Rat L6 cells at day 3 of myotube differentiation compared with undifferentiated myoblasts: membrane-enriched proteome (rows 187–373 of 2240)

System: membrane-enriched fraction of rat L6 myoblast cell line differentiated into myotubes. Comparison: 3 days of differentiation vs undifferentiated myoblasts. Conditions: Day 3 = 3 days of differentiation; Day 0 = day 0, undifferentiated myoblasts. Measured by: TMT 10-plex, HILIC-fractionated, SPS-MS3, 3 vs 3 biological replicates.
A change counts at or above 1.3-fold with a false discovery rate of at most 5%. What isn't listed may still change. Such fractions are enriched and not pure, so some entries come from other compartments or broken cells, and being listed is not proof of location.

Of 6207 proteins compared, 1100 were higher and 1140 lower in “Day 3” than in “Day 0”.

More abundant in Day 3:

| gene name | name | fold change | same direction in |
| --- | --- | --- | --- |
| Pbxip1 | Pre-B-cell leukemia transcription factor-interacting protein 1 | 2.3× | 3/3 |
| Bnip3 | BCL2/adenovirus E1B 19 kDa-interacting protein 3 | 2.3× | 3/3 |
| Pacsin3 | Protein Pacsin3 | 2.3× | 3/3 |
| Myom2 | Myomesin 2 | 2.3× | 3/3 |
| Psmg4 | Protein Psmg4 | 2.3× | 3/3 |
| Gstm5 | Glutathione S-transferase Mu 5 | 2.3× | 3/3 |
| Dlgap4 | Isoform of P97839, Discs, large homolog-associated protein 4 (Drosophila) | 2.3× | 3/3 |
| Srl | 5-hydroxytryptamine receptor 2B | 2.3× | 3/3 |
| Mical3 | Protein Mical3 | 2.3× | 3/3 |
| Fuca1 | Isoform of P17164, Fucosidase, alpha-L-1, tissue, isoform CRA_a | 2.3× | 3/3 |
| Mvp | Major vault protein | 2.2× | 3/3 |
| Zcchc17 | Protein Zcchc17 | 2.2× | 3/3 |
| Pik3ip1 | Isoform of Q56A20, Phosphoinositide-3-kinase-interacting protein 1 | 2.2× | 3/3 |
| Ube2d1 | Isoform of D3ZDK2, Ubiquitin-conjugating enzyme E2 D1 | 2.2× | 3/3 |
| Cobl | Isoform of D3ZUI5, Protein cordon-bleu | 2.2× | 3/3 |
| Cfl2 | Cofilin 2, muscle (Predicted), isoform CRA_b | 2.2× | 3/3 |
| Cyb5r1 | Isoform of Q5EB81, NADH-cytochrome b5 reductase | 2.2× | 3/3 |
| Def8 | Differentially expressed in FDCP 8 homolog | 2.2× | 2/2 |
| Adprhl2 | ADP-ribosylhydrolase like 2 | 2.2× | 3/3 |
| Timp2 | Metalloproteinase inhibitor 2 | 2.2× | 3/3 |
| Arsa | Arylsulfatase A | 2.2× | 3/3 |
| Smpx | Small muscular protein | 2.2× | 3/3 |
| Steap3 | Isoform of Q5RKL5, Metalloreductase STEAP3 | 2.2× | 3/3 |
| Flnc | Filamin-C | 2.2× | 3/3 |
| Nexn | Isoform of Q9Z2J4, Nexilin | 2.2× | 3/3 |
| RGD1562758 | Glyceraldehyde-3-phosphate dehydrogenase | 2.2× | 3/3 |
| Ampd1 | AMP deaminase 1 | 2.2× | 3/3 |
| Hsd11b1 | 11-beta-hydroxysteroid dehydrogenase 1 | 2.2× | 3/3 |
| Sod2 | Superoxide dismutase [Mn], mitochondrial | 2.2× | 3/3 |
| Sema3b | Protein Sema3b | 2.2× | 3/3 |
| Ca3 | Carbonic anhydrase 3 | 2.1× | 3/3 |
| Fhl3 | Four and a half LIM domains 3 (Predicted) | 2.1× | 2/2 |
| Galns | N-acetylgalactosamine-6-sulfatase | 2.1× | 3/3 |
| Coasy | Coenzyme A synthase | 2.1× | 3/3 |
| Dync1i1 | Isoform of Q63100, Cytoplasmic dynein 1 intermediate chain 1 | 2.1× | 2/2 |
| Grtp1 | Isoform of Q5XIB3, LRRGT00052 | 2.1× | 3/3 |
| Srgap3 | Protein Srgap3 | 2.1× | 3/3 |
| Clu | Isoform of P05371, Clusterin | 2.1× | 3/3 |
| Nos1ap | Isoform of O54960, Protein LOC100361087 | 2.1× | 3/3 |
| Synpo2l | Protein Synpo2l | 2.1× | 3/3 |
| Phf6 | Isoform of P27605, Protein Phf6 | 2.1× | 3/3 |
| Ak3 | Isoform of P29411, GTP:AMP phosphotransferase AK3, mitochondrial | 2.1× | 3/3 |
| Kcnn3 | Small conductance calcium-activated potassium channel protein 3 | 2.1× | 3/3 |
| Obscn | Isoform of A0A0G2K8N1, Protein Obscn | 2.1× | 3/3 |
| Mettl1 | tRNA (guanine-N(7)-)-methyltransferase | 2.1× | 2/2 |
| Hspb2 | Heat shock protein beta-2 | 2.1× | 3/3 |
| Idua | Protein Idua | 2.1× | 3/3 |
| Rnaset2 | Isoform of A0A0G2K9L0, Protein Rnaset2 | 2.1× | 3/3 |
| Filip1 | Isoform of Q8K4T4, Filamin-A-interacting protein 1 | 2.1× | 3/3 |
| LOC134480898 | Glyceraldehyde-3-phosphate dehydrogenase | 2.1× | 3/3 |
| Chrna1 | Acetylcholine receptor subunit alpha | 2.1× | 3/3 |
| Eno2 | Gamma-enolase | 2.1× | 3/3 |
| Rnf14 | Protein Rnf14 | 2.1× | 3/3 |
| Slc4a3 | Isoform of P23348, Anion exchange protein | 2.1× | 2/2 |
| Klc1 | Kinesin light chain 1 | 2.1× | 3/3 |
| Grn | Isoform of P23785, Granulin, isoform CRA_c | 2× | 3/3 |
| Reps1 | Protein Reps1 | 2× | 3/3 |
| Cst7 | Cystatin F (Leukocystatin) (Predicted), isoform CRA_b | 2× | 2/2 |
| Rab11fip5 | Protein Rab11fip5 | 2× | 3/3 |
| Mybpc1 | Isoform of Q63518, Myosin-binding protein C, slow-type | 2× | 3/3 |
| Paf1 | RNA polymerase II-associated factor 1 homolog | 2× | 3/3 |
| Camk2g | Calcium/calmodulin-dependent protein kinase type II subunit gamma | 2× | 3/3 |
| Mapre3 | Microtubule-associated protein RP/EB family member 3 | 2× | 3/3 |
| Dctn3 | Protein Dctn3 | 2× | 3/3 |
| Htra2 | HtrA serine peptidase 2 | 2× | 3/3 |
| Hsf1 | Protein Hsf1 | 2× | 3/3 |
| Trak1 | Protein Trak1 | 2× | 3/3 |
| Ppt1 | Palmitoyl-protein thioesterase 1 | 2× | 3/3 |
| Plcb4 | Isoform of Q9QW07, Phosphoinositide phospholipase C | 2× | 2/2 |
| Akap6 | Isoform of Q9WVC7, A kinase (PRKA) anchor protein 6 | 2× | 3/3 |
| Hfe2 | Isoform of Q8N7M5, Hemochromatosis type 2 (Juvenile) (Human homolog) | 2× | 3/3 |
| Ryr1 | Ryanodine receptor 1 | 2× | 3/3 |
| Ciao1 | Probable cytosolic iron-sulfur protein assembly protein CIAO1 | 2× | 2/2 |
| Wdr18 | Isoform of Q499N3, RCG29171, isoform CRA_a | 2× | 3/3 |
| Palm2 | Protein Palm2 | 2× | 3/3 |
| LOC100909784 | Isoform of A1A5Q0, Leiomodin-2 | 2× | 2/2 |
| Galc | Protein Galc | 2× | 3/3 |
| Nsg2 | Neuronal vesicle trafficking-associated protein 2 | 2× | 2/2 |
| Q66H33 | Uncharacterized protein C3orf38 homolog | 2× | 2/2 |
| Actc1 | Actin, alpha cardiac muscle 1 | 2× | 3/3 |
| Exosc1 | Protein Exosc1 | 2× | 3/3 |
| Rad50 | Isoform of Q9JIL8, DNA repair protein RAD50 | 2× | 3/3 |
| Cav3 | Caveolin-3 | 2× | 3/3 |
| Hsd17b8 | Isoform of Q6MGB5, Estradiol 17-beta-dehydrogenase 8 | 2× | 3/3 |
| Cavin4 | Caveolae-associated protein 4 | 2× | 3/3 |
| Scrn1 | Secernin-1 | 2× | 3/3 |
| Ctsb | Cathepsin B | 2× | 3/3 |
| Asah1 | Acid ceramidase | 1.9× | 3/3 |
| Aptx | Aprataxin | 1.9× | 3/3 |
| Man2b1 | Alpha-mannosidase | 1.9× | 3/3 |
| Ttc5 | Tetratricopeptide repeat protein 5 | 1.9× | 2/2 |
| Hibadh | 3-hydroxyisobutyrate dehydrogenase, mitochondrial | 1.9× | 3/3 |
| Dmpk | Protein Dmpk | 1.9× | 3/3 |

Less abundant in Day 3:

| gene | protein name | fold change | same direction in |
| --- | --- | --- | --- |
| Rftn1 | Protein Rftn1 | 2.3× | 3/3 |
| Slc7a6 | Y+L amino acid transporter 2 | 2.3× | 3/3 |
| Stard3nl | Protein Stard3nl | 2.3× | 3/3 |
| Asf1b | ASF1 anti-silencing function 1 homolog B (S. cerevisiae) | 2.3× | 3/3 |
| Paqr4 | Progestin and adipoQ receptor family member IV | 2.3× | 3/3 |
| ifitm3 | Interferon-induced transmembrane protein 3 | 2.3× | 3/3 |
| Wisp1 | Isoform of Q99PP0, WNT1 inducible signaling pathway protein 1, isoform CRA_c | 2.3× | 3/3 |
| Mki67 | Protein Mki67 | 2.3× | 3/3 |
| Pxdn | Protein Pxdn | 2.3× | 3/3 |
| Oaf | Out at first protein homolog | 2.3× | 3/3 |
| Akap7 | A-kinase anchor protein 7 isoforms delta and gamma | 2.3× | 3/3 |
| Tspan6 | Tetraspanin | 2.3× | 3/3 |
| Tk1 | Isoform of P27158, Thymidine kinase | 2.3× | 3/3 |
| Col11a1 | Collagen alpha-1(XI) chain | 2.3× | 3/3 |
| Pkp1 | Plakophilin 1 (Predicted) | 2.2× | 3/3 |
| Col5a1 | Isoform of Q9JI03, Collagen alpha-1(V) chain | 2.2× | 3/3 |
| B4galt1 | Isoform of P80225, Beta-1,4-galactosyltransferase 1 | 2.2× | 3/3 |
| Kntc1 | Kinetochore associated 1 (Predicted) | 2.2× | 3/3 |
| Slc35a5 | Protein Slc35a5 | 2.2× | 3/3 |
| Cbx1 | Protein Cbx1 | 2.2× | 3/3 |
| Pacc1 | Proton-activated chloride channel | 2.2× | 3/3 |
| Lmln | Leishmanolysin-like (Metallopeptidase M8 family) (Predicted), isoform CRA_a | 2.2× | 2/2 |
| Itpripl2 | Itpripl2 protein | 2.2× | 3/3 |
| Cdca3 | Cell division cycle-associated protein 3 | 2.2× | 3/3 |
| Cdca8 | Isoform of Q6AXW0, Borealin | 2.2× | 3/3 |
| Iglon5 | Protein Iglon5 | 2.2× | 2/2 |
| Pcdhgb8 | Protein Pcdhgb8 | 2.2× | 3/3 |
| Pag1 | Phosphoprotein associated with glycosphingolipid-enriched microdomains 1 | 2.2× | 3/3 |
| Mgat2 | Alpha-1,6-mannosyl-glycoprotein 2-beta-N-acetylglucosaminyltransferase | 2.2× | 3/3 |
| Gask1b | Golgi-associated kinase 1B | 2.2× | 3/3 |
| Scara5 | Protein Scara5 | 2.2× | 3/3 |
| Man1a2 | alpha-1,2-Mannosidase | 2.2× | 3/3 |
| Cadm1 | Cell adhesion molecule 1 | 2.2× | 3/3 |
| Ndst1 | Bifunctional heparan sulfate N-deacetylase/N-sulfotransferase 1 | 2.2× | 3/3 |
| Slc44a1 | Isoform of Q8VII6, CDW92 antigen, isoform CRA_b | 2.2× | 3/3 |
| Rab23 | Protein Rab23 | 2.1× | 3/3 |
| Atl3 | Isoform of Q0ZHH6, Atlastin-3 | 2.1× | 3/3 |
| Plxna1 | Protein Plxna1 | 2.1× | 3/3 |
| RGD1559962 | Protein LOC100911856 | 2.1× | 2/2 |
| Cd248 | CD248 antigen, endosialin (Predicted) | 2.1× | 3/3 |
| Slc38a10 | Solute carrier family 38 member 10 | 2.1× | 3/3 |
| Slc41a3 | Isoform of Q3SWT5, Solute carrier family 41 member 3 | 2.1× | 3/3 |
| Chst11 | Carbohydrate sulfotransferase 11 | 2.1× | 2/2 |
| Cyp2d4 | Cytochrome P450 2D4 | 2.1× | 3/3 |
| Glg1 | Isoform of Q62638, Golgi apparatus protein 1 | 2.1× | 3/3 |
| Tram1l1 | Translocating chain-associated membrane protein | 2.1× | 3/3 |
| Galnt10 | Polypeptide N-acetylgalactosaminyltransferase 10 | 2.1× | 3/3 |
| Vasn | Protein Vasn | 2.1× | 3/3 |
| Reep3 | Receptor expression-enhancing protein | 2.1× | 3/3 |
| Trim59 | Protein Trim59 | 2.1× | 3/3 |
| Clmp | CXADR-like membrane protein | 2.1× | 3/3 |
| Nrp2 | Neuropilin-2 | 2.1× | 3/3 |
| Slc2a5 | Solute carrier family 2, facilitated glucose transporter member 5 | 2.1× | 3/3 |
| Thbs1 | Isoform of A0A0G2JV24, Protein Thbs1 | 2.1× | 3/3 |
| Lrig1 | Protein Lrig1 | 2.1× | 3/3 |
| Man1b1 | Endoplasmic reticulum mannosyl-oligosaccharide 1,2-alpha-mannosidase | 2.1× | 3/3 |
| Iqgap1 | IQ motif containing GTPase activating protein 1 (Predicted), isoform CRA_b | 2.1× | 3/3 |
| Enpp1 | Ectonucleotide pyrophosphatase/phosphodiesterase family member 1 | 2.1× | 3/3 |
| Col12a1 | Isoform of P70560, Collagen alpha-1(XII) chain | 2.1× | 3/3 |
| Sort1 | Isoform of O54861, Sortilin | 2.1× | 3/3 |
| Tpm4 | Tropomyosin alpha-4 chain | 2.1× | 3/3 |
| Man2a1 | Alpha-mannosidase 2 | 2.1× | 3/3 |
| Dse | Dermatan sulfate epimerase | 2.1× | 3/3 |
| Tusc3 | Protein Tusc3 | 2.1× | 3/3 |
| Mov10 | Protein Mov10 | 2.1× | 3/3 |
| Lrrc59 | Leucine-rich repeat-containing protein 59 | 2.1× | 3/3 |
| Surf6 | Protein Surf6 | 2× | 3/3 |
| Lgr4 | Leucine-rich repeat-containing G-protein coupled receptor 4 | 2× | 3/3 |
| Adamts12 | Protein Adamts12 | 2× | 3/3 |
| Slc39a6 | Zinc transporter ZIP6 | 2× | 3/3 |
| Sec61a1 | Protein transport protein Sec61 subunit alpha isoform 1 | 2× | 3/3 |
| Cntn1 | Contactin-1 | 2× | 3/3 |
| Hist2h3c2 | Histone H3 | 2× | 3/3 |
| Chpf2 | Protein Chpf2 | 2× | 3/3 |
| Slc27a4 | Protein Slc27a4 | 2× | 3/3 |
| Golim4 | Isoform of Q5BJK8, Golgi integral membrane protein 4 | 2× | 3/3 |
| Coro1a | Coronin-1A | 2× | 3/3 |
| Notch2 | Isoform of Q9QW30, Neurogenic locus notch homolog protein 2 | 2× | 3/3 |
| Cnbp | CCHC-type zinc finger nucleic acid binding protein | 2× | 3/3 |
| Vangl1 | Protein Vangl1 | 2× | 3/3 |
| Cdh11 | Protein Cdh11 | 2× | 3/3 |
| Col5a2 | Protein Col5a2 | 2× | 3/3 |
| Cers4 | Longevity assurance homolog 4 (S. cerevisiae) (Predicted) | 2× | 3/3 |
| Duox1 | Dual oxidase 1 | 2× | 3/3 |
| Ttyh3 | Isoform of A0A0G2K0W3, Protein tweety homolog | 2× | 3/3 |
| Hm13 | Histocompatibility 13 (Predicted), isoform CRA_d | 2× | 3/3 |
| Rab34 | Ras-related protein Rab-34 | 2× | 3/3 |
| Fam177a1 | Protein Fam177a1 | 2× | 3/3 |
| Ncapd2 | Condensin complex subunit 1 | 2× | 3/3 |
| Hs2st1 | Heparan sulfate 2-O-sulfotransferase 1, isoform CRA_a | 2× | 3/3 |
| Lrrc8a | Volume-regulated anion channel subunit LRRC8A | 2× | 3/3 |
| Adgra2 | Protein Adgra2 | 2× | 3/3 |
| Abcb1 | ATP-dependent translocase ABCB1 | 2× | 3/3 |
| Mbtps1 | Membrane-bound transcription factor site-1 protease | 2× | 3/3 |